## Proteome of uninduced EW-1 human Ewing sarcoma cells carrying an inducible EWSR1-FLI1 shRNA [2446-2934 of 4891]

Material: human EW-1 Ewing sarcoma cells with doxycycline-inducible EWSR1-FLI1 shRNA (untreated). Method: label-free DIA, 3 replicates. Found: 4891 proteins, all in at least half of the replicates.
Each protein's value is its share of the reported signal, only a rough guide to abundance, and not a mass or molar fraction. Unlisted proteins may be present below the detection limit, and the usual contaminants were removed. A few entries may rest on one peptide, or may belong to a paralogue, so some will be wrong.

symbol	description	share (ppm)
BDH2	Dehydrogenase/reductase SDR family member 6	38
MAPK3	Mitogen-activated protein kinase 3	38
PIWIL1	Piwi-like protein 1	38
ERLIN2	Erlin-2	38
PPAN	Suppressor of SWI4 1 homolog	38
RIOX2	Ribosomal oxygenase 2	38
KIFBP	KIF-binding protein	38
ERF	ETS domain-containing transcription factor ERF	38
SRA1	Steroid receptor RNA activator 1	38
EXOC6B	Exocyst complex component 6B	38
ADI1	Acireductone dioxygenase	38
NSMCE3	Non-structural maintenance of chromosomes element 3 homolog	38
HAS1	Hyaluronan synthase 1	38
NAPG	Gamma-soluble NSF attachment protein	38
ARHGAP25	Rho GTPase-activating protein 25	38
TNPO2	Transportin-2	38
MRPS35	Small ribosomal subunit protein mS35	38
SUN1	SUN domain-containing protein 1	38
SH3PXD2B	SH3 and PX domain-containing protein 2B	38
RBM17	Splicing factor 45	38
DDX52	Probable ATP-dependent RNA helicase DDX52	38
KMT2C	Histone-lysine N-methyltransferase 2C	38
IRF2BP2	Interferon regulatory factor 2-binding protein 2	38
UBE3A	Ubiquitin-protein ligase E3A	38
MAN1A2	Mannosyl-oligosaccharide 1,2-alpha-mannosidase IB	38
RHOG	Rho-related GTP-binding protein RhoG	38
ARFIP1	Arfaptin-1	38
NUFIP2	FMR1-interacting protein NUFIP2	38
TAF1	Transcription initiation factor TFIID subunit 1	37
NOL9	Polynucleotide 5'-hydroxyl-kinase NOL9	37
TANC1	Protein TANC1	37
CGGBP1	CGG triplet repeat-binding protein 1	37
CAB39	Calcium-binding protein 39	37
NDUFS7	NADH dehydrogenase [ubiquinone] iron-sulfur protein 7, mitochondrial	37
MRPL17	Large ribosomal subunit protein bL17m	37
GCC2	GRIP and coiled-coil domain-containing protein 2	37
NQO2	Ribosyldihydronicotinamide dehydrogenase [quinone]	37
WDR33	pre-mRNA 3' end processing protein WDR33	37
MTCH1	Mitochondrial carrier homolog 1	37
PHKA2	Phosphorylase b kinase regulatory subunit alpha, liver isoform	37
AAK1	AP2-associated protein kinase 1	37
SREK1	Splicing regulatory glutamine/lysine-rich protein 1	37
UBN2	Ubinuclein-2	37
MRPS26	Small ribosomal subunit protein mS26	37
NDUFS8	NADH dehydrogenase [ubiquinone] iron-sulfur protein 8, mitochondrial	37
GNB2	Guanine nucleotide-binding protein G(I)/G(S)/G(T) subunit beta-2	37
ADAM15	Disintegrin and metalloproteinase domain-containing protein 15	37
LYRM7	Complex III assembly factor LYRM7	37
POLR1E	DNA-directed RNA polymerase I subunit RPA49	37
ADPRS	ADP-ribosylhydrolase ARH3	37
LANCL2	LanC-like protein 2	37
RPTOR	Regulatory-associated protein of mTOR	37
TIMM21	Mitochondrial import inner membrane translocase subunit Tim21	37
BACC1	BPTF-associated chromatin complex component 1	37
TXNDC12	Thioredoxin domain-containing protein 12	37
IRF2BP1	Interferon regulatory factor 2-binding protein 1	37
PPP4R2	Serine/threonine-protein phosphatase 4 regulatory subunit 2	37
DNAJC13	DnaJ homolog subfamily C member 13	37
MORF4L1	Mortality factor 4-like protein 1	37
BCS1L	Mitochondrial chaperone BCS1	37
MRPS28	Small ribosomal subunit protein bS1m	37
PCLO	Protein piccolo	37
TLN2	Talin-2	37
NF1	Neurofibromin	37
RRP9	U3 small nucleolar RNA-interacting protein 2	37
SEC24B	Protein transport protein Sec24B	37
SLC7A11	Cystine/glutamate transporter	37
ROCK2	Rho-associated protein kinase 2	37
STAM	Signal transducing adapter molecule 1	37
PBRM1	Protein polybromo-1	36
CLGN	Calmegin	36
HMCN1	Hemicentin-1	36
YTHDC1	YTH domain-containing protein 1	36
EIF3C	Eukaryotic translation initiation factor 3 subunit C	36
NCBP3	Nuclear cap-binding protein subunit 3	36
MRPL3	Large ribosomal subunit protein uL3m	36
DHX40	Probable ATP-dependent RNA helicase DHX40	36
HEXA	Beta-hexosaminidase subunit alpha	36
CLNS1A	Methylosome subunit pICln	36
HINT1	Adenosine 5'-monophosphoramidase HINT1	36
TMA16	Translation machinery-associated protein 16	36
TTC1	Tetratricopeptide repeat protein 1	36
RBM12B	RNA-binding protein 12B	36
CD2AP	CD2-associated protein	36
IST1	IST1 homolog	36
EMC2	ER membrane protein complex subunit 2	36
CUL4A	Cullin-4A	36
KRI1	Protein KRI1 homolog	36
MYDGF	Myeloid-derived growth factor	36
VPS53	Vacuolar protein sorting-associated protein 53 homolog	36
CDK5	Cyclin-dependent kinase 5	36
GALNT2	Polypeptide N-acetylgalactosaminyltransferase 2	36
COQ9	Ubiquinone biosynthesis protein COQ9, mitochondrial	36
NUCB1	Nucleobindin-1	36
BID	BH3-interacting domain death agonist	36
UBE2Z	Ubiquitin-conjugating enzyme E2 Z	36
COG4	Conserved oligomeric Golgi complex subunit 4	36
SPN	Leukosialin	36
FHOD1	FH1/FH2 domain-containing protein 1	36
MRPS17	Small ribosomal subunit protein uS17m	36
SPAG7	Sperm-associated antigen 7	35
RPL37	Large ribosomal subunit protein eL37	35
FKBP9	Peptidyl-prolyl cis-trans isomerase FKBP9	35
MAP3K21	Mitogen-activated protein kinase kinase kinase 21	35
MYL1	Myosin light chain 1/3, skeletal muscle isoform	35
VRK2	Serine/threonine-protein kinase VRK2	35
TAF2	Transcription initiation factor TFIID subunit 2	35
GSPT2	Eukaryotic peptide chain release factor GTP-binding subunit ERF3B	35
UBE2T	Ubiquitin-conjugating enzyme E2 T	35
ACTR10	Actin-related protein 10	35
NDUFB4	NADH dehydrogenase [ubiquinone] 1 beta subcomplex subunit 4	35
GADD45GIP1	Large ribosomal subunit protein mL64	35
NCDN	Neurochondrin	35
USP4	Ubiquitin carboxyl-terminal hydrolase 4	35
OSBPL9	Oxysterol-binding protein-related protein 9	35
LAMP2	Lysosome-associated membrane glycoprotein 2	35
EXOSC7	Exosome complex component RRP42	35
DRG2	Developmentally-regulated GTP-binding protein 2	35
USP11	Ubiquitin carboxyl-terminal hydrolase 11	35
RAP1A	Ras-related protein Rap-1A	35
BPNT2	Golgi-resident adenosine 3',5'-bisphosphate 3'-phosphatase	35
TXNDC17	Thioredoxin domain-containing protein 17	35
SLC5A6	Sodium-dependent multivitamin transporter	35
PFDN4	Prefoldin subunit 4	35
UBE2J1	Ubiquitin-conjugating enzyme E2 J1	35
MED23	Mediator of RNA polymerase II transcription subunit 23	35
RAP1GAP	Rap1 GTPase-activating protein 1	35
GNB4	Guanine nucleotide-binding protein subunit beta-4	35
NECAP2	Adaptin ear-binding coat-associated protein 2	35
TOP3B	DNA topoisomerase 3-beta-1	35
MRPL41	Large ribosomal subunit protein mL41	35
SRP9	Signal recognition particle 9 kDa protein	35
PPP1R14B	Protein phosphatase 1 regulatory subunit 14B	35
NDUFV2	NADH dehydrogenase [ubiquinone] flavoprotein 2, mitochondrial	34
CHAF1B	Chromatin assembly factor 1 subunit B	34
ATP2B1	Plasma membrane calcium-transporting ATPase 1	34
SH3D19	SH3 domain-containing protein 19	34
SLC25A1	Tricarboxylate transport protein, mitochondrial	34
SHTN1	Shootin-1	34
SLFN11	Schlafen family member 11	34
FKBP15	FK506-binding protein 15	34
PLK1	Serine/threonine-protein kinase PLK1	34
ARF6	ADP-ribosylation factor 6	34
PALS2	Protein PALS2	34
UBE4A	Ubiquitin conjugation factor E4 A	34
NBN	Nibrin	34
GPT2	Alanine aminotransferase 2	34
IFT25	Intraflagellar transport protein 25 homolog	34
MGAT2	Alpha-1,6-mannosyl-glycoprotein 2-beta-N-acetylglucosaminyltransferase	34
ZC3HAV1L	Zinc finger CCCH-type antiviral protein 1-like	34
ACADSB	Short/branched chain specific acyl-CoA dehydrogenase, mitochondrial	34
GET4	Golgi to ER traffic protein 4 homolog	34
NDUFB8	NADH dehydrogenase [ubiquinone] 1 beta subcomplex subunit 8, mitochondrial	34
LCLAT1	Lysocardiolipin acyltransferase 1	34
XRCC1	DNA repair protein XRCC1	34
PITHD1	PITH domain-containing protein 1	34
CARMIL1	F-actin-uncapping protein LRRC16A	34
SPCS1	Signal peptidase complex subunit 1	34
PDCD4	Programmed cell death protein 4	34
HARS2	Histidine--tRNA ligase, mitochondrial	34
ACOT13	Acyl-coenzyme A thioesterase 13	34
KLC2	Kinesin light chain 2	34
CYB5A	Cytochrome b5	34
OXR1	Oxidation resistance protein 1	34
ERLIN1	Erlin-1	34
PIN1	Peptidyl-prolyl cis-trans isomerase NIMA-interacting 1	34
OSBP2	Oxysterol-binding protein 2	34
MAP4K4	Mitogen-activated protein kinase kinase kinase kinase 4	34
CSNK2A1	Casein kinase II subunit alpha	34
TMT1A	Thiol S-methyltransferase TMT1A	34
RER1	Protein RER1	34
TOE1	Target of EGR1 protein 1	34
DIS3L2	DIS3-like exonuclease 2	34
ADCY6	Adenylate cyclase type 6	34
MIPEP	Mitochondrial intermediate peptidase	34
SLC4A1AP	Kanadaptin	34
NKRF	NF-kappa-B-repressing factor	33
TARS2	Threonine--tRNA ligase, mitochondrial	33
ARMT1	Damage-control phosphatase ARMT1	33
SIPA1	Signal-induced proliferation-associated protein 1	33
MRPL21	Large ribosomal subunit protein bL21m	33
CARM1	Histone-arginine methyltransferase CARM1	33
FRYL	Protein furry homolog-like	33
IL1RAP	Interleukin-1 receptor accessory protein	33
BPTF	Nucleosome-remodeling factor subunit BPTF	33
MCU	Calcium uniporter protein, mitochondrial	33
HSD17B11	Estradiol 17-beta-dehydrogenase 11	33
NCAPD3	Condensin-2 complex subunit D3	33
TMEM126A	Transmembrane protein 126A	33
LGALS3BP	Galectin-3-binding protein	33
PRKAA1	5'-AMP-activated protein kinase catalytic subunit alpha-1	33
AK6	Adenylate kinase isoenzyme 6	33
EPPK1	Epiplakin	33
QDPR	Dihydropteridine reductase	33
SCN7A	Sodium channel protein type 7 subunit alpha	33
SPATS2	Spermatogenesis-associated serine-rich protein 2	33
RRP8	Ribosomal RNA-processing protein 8	33
THOC6	THO complex subunit 6	33
AHCYL1	S-adenosylhomocysteine hydrolase-like protein 1	33
RPP38	Ribonuclease P protein subunit p38	33
MTMR6	Phosphatidylinositol-3,5-bisphosphate 3-phosphatase MTMR6	33
EXOC6	Exocyst complex component 6	33
PLXNA4	Plexin-A4	33
SNRPB	Small nuclear ribonucleoprotein-associated proteins B and B'	33
BNIP1	Vesicle transport protein SEC20	33
PMM2	Phosphomannomutase 2	33
PPFIBP1	Liprin-beta-1	33
BUD31	Protein BUD31 homolog	33
MRRF	Ribosome-recycling factor, mitochondrial	33
ARL8B	ADP-ribosylation factor-like protein 8B	33
ARMC6	Armadillo repeat-containing protein 6	33
H2AC21	Histone H2A type 2-B	32
FASTKD2	FAST kinase domain-containing protein 2, mitochondrial	32
SOAT1	Sterol O-acyltransferase 1	32
CHPF	Chondroitin sulfate synthase 2	32
RAB11FIP1	Rab11 family-interacting protein 1	32
AK1	Adenylate kinase isoenzyme 1	32
ADPGK	ADP-dependent glucokinase	32
IMP4	U3 small nucleolar ribonucleoprotein protein IMP4	32
JMJD6	Bifunctional arginine demethylase and lysyl-hydroxylase JMJD6	32
UQCRB	Cytochrome b-c1 complex subunit 7	32
RASA1	Ras GTPase-activating protein 1	32
CHD1	Chromodomain-helicase-DNA-binding protein 1	32
MYOF	Myoferlin	32
PIP4K2C	Phosphatidylinositol 5-phosphate 4-kinase type-2 gamma	32
EXOC2	Exocyst complex component 2	32
REEP5	Receptor expression-enhancing protein 5	32
TFIP11	Tuftelin-interacting protein 11	32
TERF2IP	Telomeric repeat-binding factor 2-interacting protein 1	32
INTS6	Integrator complex subunit 6	32
ANKRD17	Ankyrin repeat domain-containing protein 17	32
ATP6V1D	V-type proton ATPase subunit D	32
ARRB1	Beta-arrestin-1	31
DPP9	Dipeptidyl peptidase 9	31
ARIH2	E3 ubiquitin-protein ligase ARIH2	31
GTSE1	G2 and S phase-expressed protein 1	31
SMPD4	Sphingomyelin phosphodiesterase 4	31
MOB4	MOB-like protein phocein	31
ACTR1B	Beta-centractin	31
NDUFA11	NADH dehydrogenase [ubiquinone] 1 alpha subcomplex subunit 11	31
LONP2	Lon protease homolog 2, peroxisomal	31
CDK9	Cyclin-dependent kinase 9	31
POLA2	DNA polymerase alpha subunit B	31
ASF1A	Histone chaperone ASF1A	31
POLD3	DNA polymerase delta subunit 3	31
LNPEP	Leucyl-cystinyl aminopeptidase	31
ATL2	Atlastin-2	31
PYM1	Partner of Y14 and mago	31
EFL1	Elongation factor-like GTPase 1	31
KMT2A	Histone-lysine N-methyltransferase 2A	31
RHEB	GTP-binding protein Rheb	31
MRPL12	Large ribosomal subunit protein bL12m	31
SLC25A10	Mitochondrial dicarboxylate carrier	31
ALDH6A1	Methylmalonate-semialdehyde/malonate-semialdehyde dehydrogenase [acylating], mitochondrial	31
MLKL	Mixed lineage kinase domain-like protein	31
RIOK2	Serine/threonine-protein kinase RIO2	31
SAMHD1	Deoxynucleoside triphosphate triphosphohydrolase SAMHD1	31
ABI1	Abl interactor 1	31
COIL	Coilin	31
TK1	Thymidine kinase, cytosolic	31
SORL1	Sortilin-related receptor	31
GNPDA1	Glucosamine-6-phosphate deaminase 1	31
ACOX1	Peroxisomal acyl-coenzyme A oxidase 1	31
UCHL3	Ubiquitin carboxyl-terminal hydrolase isozyme L3	31
GLYR1	Cytokine-like nuclear factor N-PAC	31
POLE	DNA polymerase epsilon catalytic subunit A	31
COX7A2	Cytochrome c oxidase subunit 7A2, mitochondrial	31
PYCR2	Pyrroline-5-carboxylate reductase 2	30
STUB1	E3 ubiquitin-protein ligase CHIP	30
LCMT1	Leucine carboxyl methyltransferase 1	30
ARHGEF6	Rho guanine nucleotide exchange factor 6	30
ENG	Endoglin	30
SUMF2	Inactive C-alpha-formylglycine-generating enzyme 2	30
RSL24D1	Probable ribosome biogenesis protein RLP24	30
PPP4R3A	Serine/threonine-protein phosphatase 4 regulatory subunit 3A	30
AAR2	Protein AAR2 homolog	30
FOXK1	Forkhead box protein K1	30
ENO3	Beta-enolase	30
MLH1	DNA mismatch repair protein Mlh1	30
CEP192	Centrosomal protein of 192 kDa	30
GMPPB	Mannose-1-phosphate guanylyltransferase catalytic subunit beta	30
RBBP6	E3 ubiquitin-protein ligase RBBP6	30
NOB1	RNA-binding protein NOB1	30
STK3	Serine/threonine-protein kinase 3	30
BRI3BP	BRI3-binding protein	30
JAK1	Tyrosine-protein kinase JAK1	30
TMED4	Transmembrane emp24 domain-containing protein 4	30
PPIL4	Peptidyl-prolyl cis-trans isomerase-like 4	30
SUFU	Suppressor of fused homolog	30
TXNL4A	Thioredoxin-like protein 4A	30
MTMR9	Myotubularin-related protein 9	30
SORT1	Sortilin	30
ERCC2	General transcription and DNA repair factor IIH helicase subunit XPD	30
DLC1	Rho GTPase-activating protein 7	30
CCND1	G1/S-specific cyclin-D1	30
LIN7C	Protein lin-7 homolog C	29
IMP3	U3 small nucleolar ribonucleoprotein protein IMP3	29
TGM2	Protein-glutamine gamma-glutamyltransferase 2	29
NUP43	Nucleoporin Nup43	29
ZC3H13	Zinc finger CCCH domain-containing protein 13	29
TXLNG	Gamma-taxilin	29
GALE	UDP-glucose 4-epimerase	29
VPS28	Vacuolar protein sorting-associated protein 28 homolog	29
INTS7	Integrator complex subunit 7	29
ERI1	3'-5' exoribonuclease 1	29
SETD3	Actin-histidine N-methyltransferase	29
XRCC4	DNA repair protein XRCC4	29
UTP6	U3 small nucleolar RNA-associated protein 6 homolog	29
CDKN2AIP	CDKN2A-interacting protein	29
OVCA2	Esterase OVCA2	29
ZBTB11	Zinc finger and BTB domain-containing protein 11	29
NDRG2	Protein NDRG2	29
CCDC80	Coiled-coil domain-containing protein 80	29
RLIG1	RNA ligase 1	29
STIM1	Stromal interaction molecule 1	29
TSC2	Tuberin	29
NDUFAF2	NADH dehydrogenase [ubiquinone] 1 alpha subcomplex assembly factor 2	29
ARRB2	Beta-arrestin-2	29
MARCHF5	E3 ubiquitin-protein ligase MARCHF5	29
MAP3K4	Mitogen-activated protein kinase kinase kinase 4	29
RAB11B	Ras-related protein Rab-11B	29
NUBP2	Cytosolic Fe-S cluster assembly factor NUBP2	29
PYGM	Glycogen phosphorylase, muscle form	29
ACAD9	Complex I assembly factor ACAD9, mitochondrial	29
GCLM	Glutamate--cysteine ligase regulatory subunit	29
DCAF7	DDB1- and CUL4-associated factor 7	29
TAF6	Transcription initiation factor TFIID subunit 6	29
GPD2	Glycerol-3-phosphate dehydrogenase, mitochondrial	29
ITGA5	Integrin alpha-5	29
CFAP20	Cilia- and flagella-associated protein 20	29
PEF1	Peflin	29
CDC123	Translation initiation factor eIF2 assembly protein	29
HSPA6	Heat shock 70 kDa protein 6	29
ANLN	Anillin	28
DHPS	Deoxyhypusine synthase	28
RALA	Ras-related protein Ral-A	28
CSTF2	Cleavage stimulation factor subunit 2	28
COL6A3	Collagen alpha-3(VI) chain	28
TWF2	Twinfilin-2	28
APP	Amyloid-beta precursor protein	28
STK26	Serine/threonine-protein kinase 26	28
PHF14	PHD finger protein 14	28
ANKRD11	Ankyrin repeat domain-containing protein 11	28
SMNDC1	Survival of motor neuron-related-splicing factor 30	28
BABAM1	BRISC and BRCA1-A complex member 1	28
VPS45	Vacuolar protein sorting-associated protein 45	28
PDCD5	Programmed cell death protein 5	28
THYN1	Thymocyte nuclear protein 1	28
PTBP2	Polypyrimidine tract-binding protein 2	28
EPN1	Epsin-1	28
UBE3C	Ubiquitin-protein ligase E3C	28
BCKDHA	2-oxoisovalerate dehydrogenase subunit alpha, mitochondrial	28
ERC1	ELKS/Rab6-interacting/CAST family member 1	28
COL6A1	Collagen alpha-1(VI) chain	28
CKAP2	Cytoskeleton-associated protein 2	28
MRPS10	Small ribosomal subunit protein uS10m	28
ZC3HC1	Zinc finger C3HC-type protein 1	28
UBAP2	Ubiquitin-associated protein 2	28
MIA2	Melanoma inhibitory activity protein 2	28
TMED7	Transmembrane emp24 domain-containing protein 7	28
AUH	Methylglutaconyl-CoA hydratase, mitochondrial	28
TELO2	Telomere length regulation protein TEL2 homolog	28
GIPC1	PDZ domain-containing protein GIPC1	28
SULT1A1	Sulfotransferase 1A1	28
PRPF38A	Pre-mRNA-splicing factor 38A	28
TAB1	TGF-beta-activated kinase 1 and MAP3K7-binding protein 1	28
GLDC	Glycine dehydrogenase (decarboxylating), mitochondrial	28
SNX12	Sorting nexin-12	28
NELFB	Negative elongation factor B	27
EFHD2	EF-hand domain-containing protein D2	27
FIP1L1	Pre-mRNA 3'-end-processing factor FIP1	27
CYP4F22	Ultra-long-chain fatty acid omega-hydroxylase	27
DDX19A	ATP-dependent RNA helicase DDX19A	27
PPFIA1	Liprin-alpha-1	27
CYB5R1	NADH-cytochrome b5 reductase 1	27
NBAS	NBAS subunit of NRZ tethering complex	27
COG7	Conserved oligomeric Golgi complex subunit 7	27
WDR81	WD repeat-containing protein 81	27
AMDHD2	N-acetylglucosamine-6-phosphate deacetylase	27
SLTM	SAFB-like transcription modulator	27
DICER1	Endoribonuclease Dicer	27
YES1	Tyrosine-protein kinase Yes	27
COPS7B	COP9 signalosome complex subunit 7b	27
RASGRP4	RAS guanyl-releasing protein 4	27
GNL3L	Guanine nucleotide-binding protein-like 3-like protein	27
HOOK1	Protein Hook homolog 1	27
IRF2BPL	Probable E3 ubiquitin-protein ligase IRF2BPL	27
EMC4	ER membrane protein complex subunit 4	27
ITGA1	Integrin alpha-1	27
PIGT	GPI-anchor transamidase component PIGT	27
NHERF1	Na(+)/H(+) exchange regulatory cofactor NHE-RF1	27
GNA11	Guanine nucleotide-binding protein subunit alpha-11	27
ARL2	ADP-ribosylation factor-like protein 2	27
ARHGDIB	Rho GDP-dissociation inhibitor 2	27
PACSIN2	Protein kinase C and casein kinase substrate in neurons protein 2	27
CTBP2	C-terminal-binding protein 2	27
EXD2	Exonuclease 3'-5' domain-containing protein 2	27
SCAF11	Protein SCAF11	27
HMGCL	Hydroxymethylglutaryl-CoA lyase, mitochondrial	27
SLC25A12	Electrogenic aspartate/glutamate antiporter SLC25A12, mitochondrial	27
INTS13	Integrator complex subunit 13	27
GNAQ	Guanine nucleotide-binding protein G(q) subunit alpha	27
TMUB1	Transmembrane and ubiquitin-like domain-containing protein 1	27
VPS52	Vacuolar protein sorting-associated protein 52 homolog	27
CP	Ceruloplasmin	27
ATP5ME	ATP synthase F(0) complex subunit e, mitochondrial	27
GAK	Cyclin-G-associated kinase	27
ATG7	Ubiquitin-like modifier-activating enzyme ATG7	27
EXOSC5	Exosome complex component RRP46	27
IER3IP1	Immediate early response 3-interacting protein 1	27
ZNF385A	Zinc finger protein 385A	27
RCC1L	RCC1-like G exchanging factor-like protein	27
DCK	Deoxycytidine kinase	27
AKAP13	A-kinase anchor protein 13	27
ACSL4	Long-chain-fatty-acid--CoA ligase 4	27
ATG3	Ubiquitin-like-conjugating enzyme ATG3	27
IRS2	Insulin receptor substrate 2	27
PRMT3	Protein arginine N-methyltransferase 3	27
SRP19	Signal recognition particle 19 kDa protein	27
UBE2S	Ubiquitin-conjugating enzyme E2 S	27
MANF	Mesencephalic astrocyte-derived neurotrophic factor	27
TOMM7	Mitochondrial import receptor subunit TOM7 homolog	27
FAM171A2	Protein FAM171A2	27
DDX28	Probable ATP-dependent RNA helicase DDX28	27
STXBP2	Syntaxin-binding protein 2	26
PAK1IP1	p21-activated protein kinase-interacting protein 1	26
DRAP1	Dr1-associated corepressor	26
PTBP3	Polypyrimidine tract-binding protein 3	26
GRK2	Beta-adrenergic receptor kinase 1	26
GYG1	Glycogenin-1	26
PRCP	Lysosomal Pro-X carboxypeptidase	26
RTN1	Reticulon-1	26
LEMD3	Inner nuclear membrane protein Man1	26
GABPA	GA-binding protein alpha chain	26
SYNJ2	Synaptojanin-2	26
STX6	Syntaxin-6	26
ARMC8	Armadillo repeat-containing protein 8	26
IPO8	Importin-8	26
ATRX	Transcriptional regulator ATRX	26
CRYBG1	Beta/gamma crystallin domain-containing protein 1	26
NIPSNAP3A	Protein NipSnap homolog 3A	26
CDC42BPB	Serine/threonine-protein kinase MRCK beta	26
UIMC1	BRCA1-A complex subunit RAP80	26
KYAT3	Kynurenine--oxoglutarate transaminase 3	26
ATPAF1	ATP synthase mitochondrial F1 complex assembly factor 1	26
CEP170	Centrosomal protein of 170 kDa	26
KDM3B	Lysine-specific demethylase 3B	26
CNOT2	CCR4-NOT transcription complex subunit 2	26
ADA	Adenosine deaminase	26
STX4	Syntaxin-4	26
CLCC1	Chloride channel CLIC-like protein 1	26
THOC5	THO complex subunit 5	26
UACA	Uveal autoantigen with coiled-coil domains and ankyrin repeats	26
WDR45	WD repeat domain phosphoinositide-interacting protein 4	26
ARL6IP1	ADP-ribosylation factor-like protein 6-interacting protein 1	26
CROCC	Rootletin	26
EFHD1	EF-hand domain-containing protein D1	26
VPS39	Vam6/Vps39-like protein	26
ODR4	Protein odr-4 homolog	26
MRPS30	Large ribosomal subunit protein mL65	26
USP36	Ubiquitin carboxyl-terminal hydrolase 36	26
TMEM214	Transmembrane protein 214	26
AAMP	Angio-associated migratory cell protein	26
HMCES	Abasic site processing protein HMCES	26
PPIH	Peptidyl-prolyl cis-trans isomerase H	26
BRAT1	Integrator complex assembly factor BRAT1	26
ASAH1	Acid ceramidase	26
HEATR3	HEAT repeat-containing protein 3	25
TSPAN5	Tetraspanin-5	25
GTF3C3	General transcription factor 3C polypeptide 3	25
PLBD2	Putative phospholipase B-like 2	25
EMC7	Endoplasmic reticulum membrane protein complex subunit 7	25
VPS33A	Vacuolar protein sorting-associated protein 33A	25
BPI	Bactericidal permeability-increasing protein	25
PDCD2L	Programmed cell death protein 2-like	25
GBP5	Guanylate-binding protein 5	25
CNOT9	CCR4-NOT transcription complex subunit 9	25
RENBP	N-acylglucosamine 2-epimerase	25
TMTC3	Protein O-mannosyl-transferase TMTC3	25
LSM12	Protein LSM12	25
PSMG1	Proteasome assembly chaperone 1	25
RAD23A	UV excision repair protein RAD23 homolog A	25
UPF2	Regulator of nonsense transcripts 2	25
LZIC	Protein LZIC	25
IFT88	Intraflagellar transport protein 88 homolog	25
PTPN2	Tyrosine-protein phosphatase non-receptor type 2	25
CEP152	Centrosomal protein of 152 kDa	25
DPF2	Zinc finger protein ubi-d4	25
C11orf98	Uncharacterized protein C11orf98	25